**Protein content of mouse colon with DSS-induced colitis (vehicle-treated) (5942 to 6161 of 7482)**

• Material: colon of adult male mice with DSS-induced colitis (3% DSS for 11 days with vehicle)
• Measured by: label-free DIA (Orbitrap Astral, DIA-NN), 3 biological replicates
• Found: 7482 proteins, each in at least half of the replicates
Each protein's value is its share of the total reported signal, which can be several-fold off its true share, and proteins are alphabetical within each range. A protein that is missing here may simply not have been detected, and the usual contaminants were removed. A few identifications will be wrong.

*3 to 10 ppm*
• APOBEC1 complementation factor (A1cf)
• Acyl-Coenzyme A dehydrogenase family, member 12 (Acad12)
• Adhesion G protein-coupled receptor L2 (Adgrl2)
• Serine/threonine-protein phosphatase 6 regulatory ankyrin repeat subunit A (Ankrd28)
• AP1AR (Ap1ar)
• Adaptor-related protein 5 complex, sigma 1 subunit (Ap5s1)
• Cotranscriptional regulator ARB2A (Arb2a)
• ADP-ribosylation factor-related protein 1 (Arfrp1)
• ArhGAP9 (Arhgap9)
• ADP-ribosylation factor-like protein 6-interacting protein 4 (Arl6ip4)
• 60 kDa lysophospholipase (Aspg)
• Atlastin-1 (Atl1)
• Phospholipid-transporting ATPase (Atp9b)
• ATP synthase mitochondrial F1 complex assembly factor 1 (Atpaf1)
• Tyrosine-protein kinase receptor UFO (Axl)
• Biogenesis of lysosome-related organelles complex 1 subunit 2 (Bloc1s2)
• BCL2/adenovirus E1B 19 kDa protein-interacting protein 3-like (Bnip3l)
• BLOC-1-related complex subunit 5 (Borcs5)
• Bromodomain-containing protein 3 (Brd3)
• Seipin (Bscl2)
• 18S rRNA (guanine-N(7))-methyltransferase (Bud23)
• Cell adhesion molecule 1 (Cadm1)
• Guided entry of tail-anchored proteins factor CAMLG (Camlg)
• Carnosine N-methyltransferase (Carnmt1)
• Caskin-2 (Caskin2)
• Caspase-9 (Casp9)
• Coiled-coil domain-containing protein 167 (Ccdc167)
• Coiled-coil domain-containing protein 86 (Ccdc86)
• Antigen-presenting glycoprotein CD1d1 (Cd1d1)
• CMRF35-like molecule 3 (Cd300ld3)
• T-cell surface glycoprotein CD5 (Cd5)
• CD99 antigen-like protein 2 (Cd99l2)
• Centrin-3 (Cetn3)
• Charged multivesicular body protein 4c (Chmp4c)
• Cytosolic iron-sulfur assembly component 3 (Ciao3)
• Claudin-15 (Cldn15)
• C-type lectin domain family 7 member A (Clec7a)
• Polyribonucleotide 5'-hydroxyl-kinase Clp1 (Clp1)
• Consortin (Cnst)
• Protein cereblon (Crbn)
• Rootletin (Crocc)
• Cathepsin W (Ctsw)
• Cytoplasmic tRNA 2-thiolation protein 2 (Ctu2)
• CWF19-like protein 1 (Cwf19l1)
• Fractalkine (Cx3cl1)
• DCN1-like protein 5 (Dcun1d5)
• Discoidin domain-containing receptor 2 (Ddr2)
• ATP-dependent RNA helicase DDX24 (Ddx24)
• Probable ATP-dependent RNA helicase DDX41 (Ddx41)
• Differentially expressed in FDCP 6 (Def6)
• DENN domain-containing protein 1A (Dennd1a)
• Derlin-3 (Derl3)
• Divergent protein kinase domain 2A (Dipk2a)
• ATP synthase subunit s, mitochondrial (Dmac2l)
• Dynein axonemal assembly factor 10 (Dnaaf10)
• DnaJ homolog subfamily A member 4 (Dnaja4)
• Protein C-mannosyl-transferase DPY19L1 (Dpy19l1)
• Dual specificity protein phosphatase 23 (Dusp23)
• Egl nine homolog 1 (Egln1)
• Very long chain fatty acid elongase 1 (Elovl1)
• Mammalian ependymin-related protein 1 (Epdr1)
• ERI1 exoribonuclease 3 (Eri3)
• Espin (Espn)
• Steroid hormone receptor ERR1 (Esrra)
• Protein FAM210B, mitochondrial (Fam210b)
• Family with sequence similarity 241, member B (Fam241b)
• Protein FAM83B (Fam83b)
• F-BAR and double SH3 domains protein 2 (Fchsd2)
• Ficolin-1 (Fcn1)
• Ferredoxin-2, mitochondrial (Fdx2)
• Fer-1-like 6 (C. elegans) (Fer1l6)
• Fibroblast growth factor 2 (Fgf2)
• Fos-related antigen 2 (Fosl2)
• Ferric-chelate reductase 1 (Frrs1)
• DNA replication complex GINS protein PSF3 (Gins3)
• Glycosylated lysosomal membrane protein (Glmp)
• Predicted gene 5431 (Gm5431)
• GPALPP motifs-containing protein 1 (Gpalpp1)
• Glycerol-3-phosphate acyltransferase 3 (Gpat3)
• GPN-loop GTPase 3 (Gpn3)
• GRAM domain-containing protein 2B (Gramd2b)
• Growth factor receptor-bound protein 7 (Grb7)
• General transcription factor II-I repeat domain-containing protein 1 (Gtf2ird1)
• General transcription factor IIIC, polypeptide 2, beta (Gtf3c2)
• Histocompatibility 2, O region beta locus (H2-Ob)
• HCLS1-associated protein X-1 (Hax1)
• Hyccin (Hycc1)
• Protein-S-isoprenylcysteine O-methyltransferase (Icmt)
• Interferon alpha/beta receptor 2 (Ifnar2)
• Intraflagellar transport protein 25 homolog (Ift25)
• Immunoglobulin heavy variable 1-80 (Ighv1-80)
• Immunoglobulin heavy variable 4-1 (Ighv4-1)
• Interleukin-33 (Il33)
• Type II inositol 1,4,5-trisphosphate 5-phosphatase (Inpp5b)
• Isochorismatase domain-containing protein 2B (Isoc2b)
• Integrin beta-6 (Itgb6)
• Potassium channel tetramerisation domain containing 14 (Kctd14)
• Lysine-specific demethylase 5A (Kdm5a)
• Kinesin-like protein KIF3A (Kif3a)
• Serine/threonine-protein kinase LMTK2 (Lmtk2)
• Leucine-rich repeat-containing protein 19 (Lrrc19)
• Leucine-rich repeat-containing protein 20 (Lrrc20)
• Volume-regulated anion channel subunit LRRC8D (Lrrc8d)
• Mediator of RNA polymerase II transcription subunit 1 (Med1)
• Mediator of RNA polymerase II transcription subunit 18 (Med18)
• Mediator of RNA polymerase II transcription subunit 24 (Med24)
• Mediator of RNA polymerase II transcription subunit 27 (Med27)
• Mediator of RNA polymerase II transcription subunit 4 (Med4)
• Mediator of RNA polymerase II transcription subunit 6 (Med6)
• Meprin A subunit alpha (Mep1a)
• 7SK snRNA methylphosphate capping enzyme (Mepce)
• E3 ubiquitin-protein ligase MIB1 (Mib1)
• Mitochondrial dynamics protein MID51 (Mief1)
• Collagenase 3 (Mmp13)
• Large ribosomal subunit protein uL2m (Mrpl2)
• Mitochondrial fission process protein 1 (Mtfp1)
• Phosphatidylinositol-3,5-bisphosphate 3-phosphatase MTMR3 (Mtmr3)
• Mitochondrial transcription rescue factor 1 (Mtres1)
• Unconventional myosin-XIX (Myo19)
• Nucleus accumbens-associated protein 1 (Nacc1)
• Beta-soluble NSF attachment protein (Napb)
• Negative elongation factor E (Nelfe)
• NADPH oxidase organizer 1 (Noxo1)
• Nuclear receptor subfamily 2 group F member 6 (Nr2f6)
• Nuclear receptor-binding factor 2 (Nrbf2)
• Nucleolar and spindle-associated protein 1 (Nusap1)
• oxoglutarate dehydrogenase (succinyl-transferring) (Ogdhl)
• P2X purinoceptor 7 (P2rx7)
• Progestin and adipoQ receptor family member 4 (Paqr4)
• Partitioning defective 3 homolog (Pard3)
• Beta-parvin (Parvb)
• InaD-like protein (Patj)
• Protein PAT1 homolog 1 (Patl1)
• Phosphatidylcholine transfer protein (Pctp)
• Phosphodiesterase (Pde1b)
• High affinity cGMP-specific 3',5'-cyclic phosphodiesterase 9A (Pde9a)
• Protein PET100 homolog, mitochondrial (Pet100)
• Peroxisomal biogenesis factor 39 (Pex39)
• 6-phosphofructo-2-kinase/fructose-2,6-biphosphatase 3 (Pfkfb3)
• Glucose 1,6-bisphosphate synthase (Pgm2l1)
• Phagosome assembly factor 1 (Phaf1)
• Phosphorylase b kinase regulatory subunit beta (Phkb)
• Paired immunoglobulin-like type 2 receptor alpha (Pilra)
• Type 2 phosphatidylinositol 4,5-bisphosphate 4-phosphatase (Pip4p2)
• Paired immunoglobulin-like receptor B (Pirb)
• PITH domain-containing protein 1 (Pithd1)
• Paroxysmal nonkinesiogenic dyskinesia (Pnkd)
• Calcium-independent phospholipase A2-gamma (Pnpla8)
• DNA-directed RNA polymerase III subunit RPC3 (Polr3c)
• POU domain, class 2, transcription factor 1 (Pou2f1)
• DNA-dependent protein kinase catalytic subunit (Prkdc)
• Pre-mRNA-splicing factor 18 (Prpf18)
• Pre-mRNA processing factor 39 (Prpf39)
• Tyrosine-protein phosphatase non-receptor type 7 (Ptpn7)
• Receptor-type tyrosine-protein phosphatase epsilon (Ptpre)
• Receptor-type tyrosine-protein phosphatase-like N (Ptprn)
• Pentraxin-related protein PTX3 (Ptx3)
• tRNA pseudouridine synthase-like 1 (Pusl1)
• Ran-binding protein 9 (Ranbp9)
• Rap guanine nucleotide exchange factor (GEF) 6 (Rapgef6)
• RAS protein activator like-3 (Rasal3)
• Reticulophagy regulator 2 (Retreg2)
• All-trans-retinol 13,14-reductase (Retsat)
• Regulator of G-protein signaling 19 (Rgs19)
• E3 ubiquitin-protein ligase RNF25 (Rnf25)
• Ribosome production factor 2 homolog (Rpf2)
• Regulation of nuclear pre-mRNA domain-containing protein 1A (Rprd1a)
• Ribosomal protein S6 kinase beta-2 (Rps6kb2)
• Ribonucleoside-diphosphate reductase subunit M2 (Rrm2)
• Ribosomal RNA-processing protein 7 homolog A (Rrp7a)
• SAM and SH3 domain containing 1 (Sash1)
• SR-related and CTD-associated factor 4 (Scaf4)
• Neuroendocrine protein 7B2 (Scg5)
• Serine incorporator 1 (Serinc1)
• Splicing factor, suppressor of white-apricot homolog (Sfswap)
• Serine/threonine-protein kinase Sgk2 (Sgk2)
• Small G protein signaling modulator 1 (Sgsm1)
• SH3 domain-containing protein 19 (Sh3d19)
• Sedoheptulokinase (Shpk)
• Mitochondrial ornithine transporter 1 (Slc25a15)
• Mitochondrial nicotinamide adenine dinucleotide transporter SLC25A51 (Slc25a51)
• Adenosine 3'-phospho 5'-phosphosulfate transporter 2 (Slc35b3)
• Organic solute transporter subunit beta (Slc51b)
• Probable RNA polymerase II nuclear localization protein SLC7A6OS (Slc7a6os)
• Son of sevenless homolog 1 (Sos1)
• Protein spinster homolog 1 (Spns1)
• Splicing regulatory glutamine/lysine-rich protein 1 (Srek1)
• CST complex subunit STN1 (Stn1)
• Inactive C-alpha-formylglycine-generating enzyme 2 (Sumf2)
• Synaptic vesicle glycoprotein 2A (Sv2a)
• Transcription initiation factor TFIID subunit 11 (Taf11)
• Tudor domain-containing protein 3 (Tdrd3)
• Telomeric repeat-binding factor 2-interacting protein 1 (Terf2ip)
• Thymidine kinase, cytosolic (Tk1)
• Toll-like receptor 2 (Tlr2)
• Translation machinery-associated protein 16 (Tma16)
• Transmembrane protein 102 (Tmem102)
• Transmembrane protein 115 (Tmem115)
• Endosomal/lysosomal proton channel TMEM175 (Tmem175)
• Transmembrane protein 179B (Tmem179b)
• Transmembrane protein 245 (Tmem245)
• Transmembrane protein 41A (Tmem41a)
• Torsin-4A (Tor4a)
• Trophoblast glycoprotein (Tpbg)
• Tripartite motif-containing 15 (Trim15)
• tRNA methyltransferase 10 homolog A (Trmt10a)
• tRNA (guanine(10)-N(2))-methyltransferase TRMT11 (Trmt11)
• non-specific serine/threonine protein kinase (Trp53rkb)
• Transient receptor potential cation channel subfamily V member 2 (Trpv2)
• Speckle targeted PIP5K1A-regulated poly(A) polymerase (Tut1)
• S-adenosyl-L-methionine-dependent tRNA 4-demethylwyosine synthase TYW1 (Tyw1)
• Ubiquitin-conjugating enzyme E2 C (Ube2c)
• UDP-glucuronosyltransferase 1A1 (Ugt1a1)
• Neurosecretory protein VGF (Vgf)
• Carbohydrate deacetylase (Ydjc)
• Protein YIPF2 (Yipf2)
• Zinc finger CCCH type containing 7B (Zc3h7b)
• Zinc finger C3HC-type protein 1 (Zc3hc1)
• Palmitoyltransferase ZDHHC17 (Zdhhc17)
• Protein zyg-11 homolog B (Zyg11b)